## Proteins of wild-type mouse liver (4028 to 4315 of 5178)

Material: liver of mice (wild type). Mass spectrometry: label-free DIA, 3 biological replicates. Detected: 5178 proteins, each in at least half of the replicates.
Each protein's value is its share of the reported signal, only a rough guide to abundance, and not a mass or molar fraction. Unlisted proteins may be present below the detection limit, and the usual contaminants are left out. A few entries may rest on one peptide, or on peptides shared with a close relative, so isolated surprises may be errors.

Steroid 17-alpha-hydroxylase/17,20 lyase (Cyp17a1): 5.5 ppm; BH3-interacting domain death agonist (Bid): 5.5 ppm; Cyclin-Y (Ccny): 5.5 ppm; Nuclear pore complex protein Nup88 (Nup88): 5.5 ppm; CAP-Gly domain-containing linker protein 1 (Clip1): 5.5 ppm; Alpha-ketoglutarate-dependent dioxygenase alkB homolog 3 (Alkbh3): 5.5 ppm; Integrator complex subunit 11 (Ints11): 5.5 ppm; Cytochrome P450 26A1 (Cyp26a1): 5.5 ppm; SLIT-ROBO Rho GTPase-activating protein 2 (Srgap2): 5.5 ppm; Myeloid differentiation primary response protein MyD88 (Myd88): 5.5 ppm; Atypical kinase COQ8B, mitochondrial (Coq8b): 5.5 ppm; Actin-binding LIM protein 1 (Ablim1): 5.5 ppm; Zinc finger CCCH domain-containing protein 18 (Zc3h18): 5.4 ppm; Pleckstrin homology domain-containing family F member 2 (Plekhf2): 5.4 ppm; Vesicle transport protein SFT2B (Sft2d2): 5.4 ppm; THO complex subunit 6 homolog (Thoc6): 5.4 ppm; BCAS3 microtubule associated cell migration factor (Bcas3): 5.4 ppm; Septin-4 (Septin4): 5.4 ppm; Periodic tryptophan protein 1 homolog (Pwp1): 5.4 ppm.
RNA polymerase II-associated factor 1 homolog (Paf1): 5.4 ppm; N-alpha-acetyltransferase 16, NatA auxiliary subunit (Naa16): 5.4 ppm; Serine/threonine-protein kinase 3 (Stk3/Stk4): 5.4 ppm; Target of EGR1 protein 1 (Toe1): 5.4 ppm; Ig gamma-2A chain C region secreted form (P01864): 5.4 ppm; Y-box-binding protein 3 (Ybx3): 5.4 ppm; Rho GTPase-activating protein 42 (Arhgap42): 5.4 ppm; La-related protein 7 (Larp7): 5.4 ppm; Mitochondrial inner membrane protease subunit 2 (Immp2l): 5.3 ppm; Large ribosomal subunit protein bL35m (Mrpl35): 5.3 ppm, seen in 2 of 3; Cytochrome b-245 chaperone 1 (Cybc1): 5.3 ppm; Ubiquitin-associated protein 2 (Ubap2): 5.3 ppm; Myogenesis-regulating glycosidase (Myorg): 5.3 ppm; Histone H2B type 2-E (H2bc21): 5.3 ppm, seen in 2 of 3; Focal adhesion kinase 1 (Ptk2): 5.3 ppm; Cohesin subunit SA-2 (Stag2): 5.3 ppm; PALM2-AKAP2 fusion protein (Pakap): 5.3 ppm; Protein ITPRID2 (Itprid2): 5.3 ppm; Dedicator of cytokinesis protein 1 (Dock1): 5.3 ppm.
Vacuolar protein sorting-associated protein 53 homolog (Vps53): 5.3 ppm; Mth938 domain-containing protein (Aamdc): 5.3 ppm; Triacylglycerol hydrolase DDHD2 (Ddhd2): 5.3 ppm; Ethanolamine kinase 1 (Etnk1): 5.3 ppm; BSD domain-containing protein 1 (Bsdc1): 5.3 ppm; Ras-related protein Rab-27B (Rab27b): 5.3 ppm, seen in 2 of 3; Homocysteine-responsive endoplasmic reticulum-resident ubiquitin-like domain member 1 protein (Herpud1): 5.3 ppm; Barrier-to-autointegration factor (Banf1): 5.3 ppm; Ataxin-7-like protein 3B (Atxn7l3b): 5.3 ppm; Cyclin-dependent kinase 2 (Cdk2/Cdk3): 5.2 ppm; Bifunctional apoptosis regulator (Bfar): 5.2 ppm; 1-acyl-sn-glycerol-3-phosphate acyltransferase epsilon (Agpat5): 5.2 ppm; Centromere/kinetochore protein zw10 homolog (Zw10): 5.2 ppm; Protein S100-A1 (S100a1): 5.2 ppm; RAB11-binding protein RELCH (Relch): 5.2 ppm; Solute carrier family 12 member 4 (Slc12a4): 5.2 ppm; DNA mismatch repair protein Msh2 (Msh2): 5.2 ppm; D-2-hydroxyglutarate dehydrogenase, mitochondrial (D2hgdh): 5.2 ppm; Large ribosomal subunit protein mL51 (Mrpl51): 5.2 ppm.
BAG family molecular chaperone regulator 1 (Bag1): 5.2 ppm; Probable RNA polymerase II nuclear localization protein SLC7A6OS (Slc7a6os): 5.2 ppm; DNA-directed RNA polymerase II subunit RPB9 (Polr2i): 5.2 ppm; Cytoplasmic polyadenylation element-binding protein 4 (Cpeb4/Cpeb2): 5.2 ppm; Ethanolaminephosphotransferase 1 (Selenoi): 5.2 ppm; Required for excision 1-B domain-containing protein (Rex1bd): 5.2 ppm, seen in 2 of 3; ATP-dependent RNA helicase DHX58 (Dhx58): 5.2 ppm; Dysferlin (Dysf): 5.2 ppm; Survival of motor neuron-related-splicing factor 30 (Smndc1): 5.2 ppm; FAD-dependent oxidoreductase domain-containing protein 1 (Foxred1): 5.2 ppm; Protein Hikeshi (Hikeshi): 5.2 ppm; Armadillo repeat-containing protein 8 (Armc8): 5.2 ppm; Selenoprotein W (Selenow): 5.2 ppm; (Lyso)-N-acylphosphatidylethanolamine lipase (Abhd4): 5.1 ppm; Ficolin-1 (Fcn1): 5.1 ppm, seen in 2 of 3; Calcium/calmodulin-dependent protein kinase type 1D (Camk1d/Camk1): 5.1 ppm; tRNA (guanine(37)-N(1))-methyltransferase (Trmt5): 5.1 ppm; Hepcidin (Hamp): 5.1 ppm; DNA-directed RNA polymerases I, II, and III subunit RPABC1 (Polr2e): 5.1 ppm.
Chitinase-like protein 3 (Chil3): 5.1 ppm; Periplakin (Ppl): 5.1 ppm; Paladin (Pald1): 5.1 ppm; Phosducin-like protein (Pdcl): 5.1 ppm; Leucine zipper transcription factor-like protein 1 (Lztfl1): 5.1 ppm; Tetratricopeptide repeat protein 7A (Ttc7a): 5.1 ppm; COMM domain-containing protein 1 (Commd1): 5.1 ppm; ADP-ribosylation factor-binding protein GGA1 (Gga1): 5.1 ppm; Multiple coagulation factor deficiency protein 2 homolog (Mcfd2): 5 ppm; Interferon-induced, double-stranded RNA-activated protein kinase (Eif2ak2): 5 ppm; Methionine-R-sulfoxide reductase B2, mitochondrial (Msrb2): 5 ppm; Multiple inositol polyphosphate phosphatase 1 (Minpp1): 5 ppm; Mitochondrial glutathione transporter SLC25A40 (Slc25a40): 5 ppm; Vesicle transport protein GOT1A (Golt1a): 5 ppm; Diphthine methyl ester synthase (Dph5): 5 ppm; Rab3 GTPase-activating protein catalytic subunit (Rab3gap1): 5 ppm; Kelch-like ECH-associated protein 1 (Keap1): 5 ppm; Tropomyosin beta chain (Tpm2): 5 ppm; Gamma-taxilin (Txlng): 5 ppm.
Dehydrogenase/reductase SDR family member 13 (Dhrs13): 5 ppm; Replication protein A 70 kDa DNA-binding subunit (Rpa1): 5 ppm; Switch-associated protein 70 (Swap70): 5 ppm; Collectin-12 (Colec12): 5 ppm; Probable thioesterase PNKD (Pnkd): 5 ppm; Protein-tyrosine kinase 2-beta (Ptk2b): 5 ppm; TBC1 domain family member 24 (Tbc1d24): 5 ppm; Cardiolipin synthase (CMP-forming) (Crls1): 5 ppm; Integral membrane protein GPR180 (Gpr180): 4.9 ppm; Protein DOP1B (Dop1b): 4.9 ppm; Arf-GAP with Rho-GAP domain, ANK repeat and PH domain-containing protein 1 (Arap1): 4.9 ppm, seen in 2 of 3; Small ubiquitin-related modifier 3 (Sumo3): 4.9 ppm; Integrator complex subunit 8 (Ints8): 4.9 ppm; Dynactin subunit 5 (Dctn5): 4.9 ppm; Protein-lysine N-trimethyltransferase SMYD5 (Smyd5): 4.9 ppm; ERBB receptor feedback inhibitor 1 (Errfi1): 4.9 ppm; Ribosomal protein S6 kinase beta-2 (Rps6kb2): 4.9 ppm; Thromboxane-A synthase (Tbxas1): 4.9 ppm; Coatomer subunit zeta-2 (Copz2): 4.9 ppm.
Diacylglycerol lipase-beta (Daglb): 4.9 ppm; 2-(3-amino-3-carboxypropyl)histidine synthase subunit 2 (Dph2): 4.9 ppm; Macrophage colony-stimulating factor 1 receptor (Csf1r): 4.9 ppm; GDP-D-glucose phosphorylase 1 (Gdpgp1): 4.9 ppm; Regulator of MON1-CCZ1 complex (Rmc1): 4.9 ppm; Transducin beta-like protein 3 (Tbl3): 4.9 ppm; Adiponectin (Adipoq): 4.9 ppm, seen in 2 of 3; Membrane-associated guanylate kinase, WW and PDZ domain-containing protein 1 (Magi1): 4.9 ppm; Conserved oligomeric Golgi complex subunit 3 (Cog3): 4.9 ppm; H(+)/Cl(-) exchange transporter 7 (Clcn7): 4.9 ppm; Endoribonuclease Dicer (Dicer1): 4.9 ppm; Ubiquitin carboxyl-terminal hydrolase 16 (Usp16): 4.8 ppm; Serine/threonine-protein kinase VRK1 (Vrk1): 4.8 ppm; RNA demethylase ALKBH5 (Alkbh5): 4.8 ppm; Target of rapamycin complex subunit LST8 (Mlst8): 4.8 ppm; Succinyl-CoA:3-ketoacid coenzyme A transferase 1, mitochondrial (Oxct1): 4.8 ppm; 5'-nucleotidase domain-containing protein 3 (Nt5dc3): 4.8 ppm; GPI-anchor transamidase component PIGT (Pigt): 4.8 ppm; Casein kinase I isoform delta (Csnk1d): 4.8 ppm.
Ubiquitin conjugation factor E4 B (Ube4b): 4.8 ppm; LEM domain-containing protein 2 (Lemd2): 4.8 ppm; Beta-parvin (Parvb): 4.8 ppm; Nesprin-2 (Syne2): 4.8 ppm; SRSF protein kinase 2 (Srpk2/Srpk1): 4.8 ppm; Platelet factor 4 (Pf4): 4.8 ppm; Polyglutamine-binding protein 1 (Pqbp1): 4.8 ppm; Dihydroxyacetone phosphate acyltransferase (Gnpat): 4.8 ppm; PRKC apoptosis WT1 regulator protein (Pawr): 4.8 ppm; Integrator complex subunit 3 (Ints3): 4.8 ppm; 5-phosphohydroxy-L-lysine phospho-lyase (Phykpl): 4.8 ppm; 60S ribosome subunit biogenesis protein NIP7 homolog (Nip7): 4.8 ppm; Myotubularin-related protein 10 (Mtmr10): 4.8 ppm; Sushi domain-containing protein 2 (Susd2): 4.8 ppm; Ankyrin repeat domain-containing protein 46 (Ankrd46): 4.8 ppm; NAD-dependent protein lipoamidase sirtuin-4, mitochondrial (Sirt4): 4.8 ppm; Ectonucleoside triphosphate diphosphohydrolase 1 (Entpd1): 4.8 ppm, seen in 2 of 3; Abscission/NoCut checkpoint regulator (Zfyve19): 4.8 ppm; Trafficking protein particle complex subunit 11 (Trappc11): 4.8 ppm.
Solute carrier family 35 member F6 (Slc35f6): 4.8 ppm; NAD-dependent malic enzyme, mitochondrial (Me2): 4.7 ppm; Myomegalin (Pde4dip): 4.7 ppm; Protein-associating with the carboxyl-terminal domain of ezrin (Scyl3): 4.7 ppm; DNA-directed RNA polymerase II subunit RPB3 (Polr2c): 4.7 ppm; Microfibrillar-associated protein 1A (Mfap1a/Mfap1b): 4.7 ppm; CTP synthase 1 (Ctps1): 4.7 ppm; Pre-mRNA-splicing factor SYF1 (Xab2): 4.7 ppm; CYFIP-related Rac1 interactor A (Cyria/Cyrib): 4.7 ppm, seen in 2 of 3; Electron transfer flavoprotein beta subunit lysine methyltransferase (Etfbkmt): 4.7 ppm; Exosome complex component 10 (Exosc10): 4.7 ppm; Tubulin-specific chaperone D (Tbcd): 4.7 ppm; Tuftelin-interacting protein 11 (Tfip11): 4.7 ppm; Integrator complex subunit 1 (Ints1): 4.7 ppm; Calcium uptake protein 1, mitochondrial (Micu1): 4.7 ppm; Nucleoplasmin-3 (Npm3): 4.7 ppm; COMM domain-containing protein 4 (Commd4): 4.6 ppm; RNA-binding protein 26 (Rbm26): 4.6 ppm; Vascular non-inflammatory molecule 3 (Vnn3): 4.6 ppm.
Zinc finger protein 638 (Znf638): 4.6 ppm; CCAAT/enhancer-binding protein beta (Cebpb): 4.6 ppm; ADP-ribosylation factor 2 (Arf2): 4.6 ppm; Cytoskeleton-associated protein 4 (Ckap4): 4.6 ppm; Ganglioside-induced differentiation-associated protein 2 (Gdap2): 4.6 ppm; Transmembrane protein 53 (Tmem53): 4.6 ppm; F-box only protein 4 (Fbxo4): 4.6 ppm; Conserved oligomeric Golgi complex subunit 4 (Cog4): 4.6 ppm; TRIO and F-actin-binding protein (Triobp): 4.6 ppm; Phosphatidate phosphatase LPIN1 (Lpin1): 4.6 ppm; Alpha-amylase 1 (Amy1/Amy2a5): 4.6 ppm; Cyclic AMP-responsive element-binding protein 1 (Creb1): 4.6 ppm; Transmembrane 6 superfamily member 2 (Tm6sf2): 4.6 ppm; Ubiquitin-conjugating enzyme E2 variant 3 (Uevld): 4.6 ppm; Terminal uridylyltransferase 7 (Tut7): 4.6 ppm; Replication factor C subunit 4 (Rfc4): 4.6 ppm; N-terminal EF-hand calcium-binding protein 1 (Necab1): 4.5 ppm; Arf-GAP with coiled-coil, ANK repeat and PH domain-containing protein 2 (Acap2): 4.5 ppm; Phosphatidylinositol 3,4,5-trisphosphate 3-phosphatase and dual-specificity protein phosphatase PTEN (Pten): 4.5 ppm.
Syntaxin-18 (Stx18): 4.5 ppm; N-alpha-acetyltransferase 35, NatC auxiliary subunit (Naa35): 4.5 ppm; Beta-arrestin-2 (Arrb2): 4.5 ppm; Pre-rRNA-processing protein TSR1 homolog (Tsr1): 4.5 ppm; Kinesin-like protein KIF2A (Kif2a): 4.5 ppm; Exportin-4 (Xpo4): 4.5 ppm; Centrin-2 (Cetn2): 4.5 ppm; RING-type E3 ubiquitin-protein ligase PPIL2 (Ppil2): 4.5 ppm; Ubiquitin-like protein ATG12 (Atg12): 4.5 ppm; Protein ILRUN (Ilrun): 4.4 ppm; Profilin-2 (Pfn2): 4.4 ppm; OTU domain-containing protein 4 (Otud4): 4.4 ppm; Large ribosomal subunit protein bL33m (Mrpl33): 4.4 ppm; Thrombospondin-1 (Thbs1): 4.4 ppm; Negative elongation factor B (Nelfb): 4.4 ppm; E3 ubiquitin-protein ligase TRIM9 (Trim9): 4.4 ppm; Alpha-ketoglutarate-dependent dioxygenase FTO (Fto): 4.4 ppm; Insulin-like growth factor-binding protein complex acid labile subunit (Igfals): 4.4 ppm; Gamma-aminobutyric acid receptor-associated protein (Gabarap): 4.4 ppm.
Pre-mRNA-processing factor 17 (Cdc40): 4.4 ppm; Neuron navigator 3 (Nav3): 4.4 ppm; Methyl-CpG-binding domain protein 2 (Mbd2): 4.4 ppm; Acyl carrier protein, mitochondrial (Ndufab1): 4.4 ppm, seen in 2 of 3; E3 ubiquitin-protein ligase UBR5 (Ubr5): 4.4 ppm; Cytochrome P450 2B19 (Cyp2b19/Cyp2b9/Cyp2b10): 4.4 ppm; Huntingtin-interacting protein K (Hypk): 4.3 ppm; Trafficking protein particle complex subunit 13 (Trappc13): 4.3 ppm; Plexin-B1 (Plxnb1): 4.3 ppm; Protein-S-isoprenylcysteine O-methyltransferase (Icmt): 4.3 ppm; Serine/threonine-protein kinase N1 (Pkn1): 4.3 ppm; KICSTOR complex protein ITFG2 (Itfg2): 4.3 ppm; N-acetylated-alpha-linked acidic dipeptidase 2 (Naalad2): 4.3 ppm; STAM-binding protein (Stambp): 4.3 ppm; Protein Z-dependent protease inhibitor (Serpina10): 4.3 ppm; Selenoprotein S (Selenos): 4.3 ppm; Golgin subfamily A member 3 (Golga3): 4.3 ppm; General transcription factor IIF subunit 1 (Gtf2f1): 4.3 ppm; Putative pre-mRNA-splicing factor ATP-dependent RNA helicase DHX32 (Dhx32): 4.3 ppm.
Splicing regulator ARVCF (Arvcf): 4.3 ppm; Monocarboxylate transporter 2 (Slc16a7): 4.3 ppm; DENN domain-containing protein 5B (Dennd5b): 4.2 ppm; GATOR2 complex protein MIOS (Mios): 4.2 ppm; H-2 class II histocompatibility antigen gamma chain (Cd74): 4.2 ppm; Coiled-coil domain-containing protein 9 (Ccdc9): 4.2 ppm; H(+)/Cl(-) exchange transporter 3 (Clcn3): 4.2 ppm; Focadhesin (Focad): 4.2 ppm; Protein LSM14 homolog A (Lsm14a): 4.2 ppm; Nucleoporin NUP188 (Nup188): 4.2 ppm; Ribonucleoprotein PTB-binding 1 (Raver1): 4.2 ppm; Interferon-induced very large GTPase 1 (Gvin1): 4.2 ppm; Carbonyl reductase [NADPH] 3 (Cbr3): 4.2 ppm; Deoxyhypusine hydroxylase (Dohh): 4.2 ppm; Hexokinase-2 (Hk2/Hk1): 4.2 ppm; Cdc42 effector protein 4 (Cdc42ep4): 4.2 ppm; Dynactin subunit 6 (Dctn6): 4.2 ppm; Syntaxin-binding protein 1 (Stxbp1): 4.2 ppm; N-terminal Xaa-Pro-Lys N-methyltransferase 1 (Ntmt1): 4.2 ppm.
Adhesion G protein-coupled receptor L2 (Adgrl2): 4.2 ppm; Phosphatidylinositol 4-phosphate 3-kinase C2 domain-containing subunit alpha (Pik3c2a): 4.1 ppm; Hyaluronidase-1 (Hyal1): 4.1 ppm; GTP-binding protein 8 (Gtpbp8): 4.1 ppm; 45 kDa calcium-binding protein (Sdf4): 4.1 ppm; Sorting nexin-8 (Snx8): 4.1 ppm; Acyl-coenzyme A thioesterase MBLAC2 (Mblac2): 4.1 ppm; D-glucuronyl C5-epimerase (Glce): 4.1 ppm; Solute carrier family 35 member E1 (Slc35e1): 4.1 ppm; UPF0688 protein C1orf174 homolog (Q80WR5): 4.1 ppm; Peroxisome assembly protein 12 (Pex12): 4.1 ppm; Laminin subunit beta-2 (Lamb2): 4.1 ppm; Complement C1q subcomponent subunit B (C1qb): 4.1 ppm; A-kinase anchor protein 8 (Akap8): 4.1 ppm; Striatin-4 (Strn4): 4.1 ppm; Plasma membrane calcium-transporting ATPase 4 (Atp2b4): 4.1 ppm; S1 RNA-binding domain-containing protein 1 (Srbd1): 4.1 ppm; CCR4-NOT transcription complex subunit 9 (Cnot9): 4.1 ppm; Mitochondrial ribonuclease P catalytic subunit (Prorp): 4.1 ppm.
Beta-adrenergic receptor kinase 1 (Grk2): 4.1 ppm; BRCA1-associated protein (Brap): 4.1 ppm; Serine/threonine-protein kinase SIK3 (Sik3): 4.1 ppm; Inhibitor of Bruton tyrosine kinase (Ibtk): 4.1 ppm; DnaJ homolog subfamily C member 22 (Dnajc22): 4.1 ppm; 5-hydroxymethyl-dUMP N-hydrolase (Dnph1): 4.1 ppm; General transcription factor 3C polypeptide 4 (Gtf3c4): 4.1 ppm; 4'-phosphopantetheine phosphatase (Pank4): 4.1 ppm; Ubiquitin carboxyl-terminal hydrolase 8 (Usp8): 4.1 ppm; Paired amphipathic helix protein Sin3a (Sin3a): 4 ppm; Retinoblastoma-binding protein 5 (Rbbp5): 4 ppm; Agrin (Agrn): 4 ppm; Probable phospholipid-transporting ATPase IIA (Atp9a): 4 ppm; Mitochondrial adenyl nucleotide antiporter SLC25A24 (Slc25a24): 4 ppm; Large ribosomal subunit protein mL52 (Mrpl52): 4 ppm, seen in 2 of 3; ARF GTPase-activating protein GIT1 (Git1/Git2): 4 ppm; Echinoderm microtubule-associated protein-like 3 (Eml3): 4 ppm; Lipoyl synthase, mitochondrial (Lias): 4 ppm; Ensconsin (Map7): 4 ppm.
U6 snRNA-associated Sm-like protein LSm1 (Lsm1): 4 ppm; Selenocysteine insertion sequence-binding protein 2-like (Secisbp2l): 4 ppm; COMM domain-containing protein 7 (Commd7): 4 ppm, seen in 2 of 3.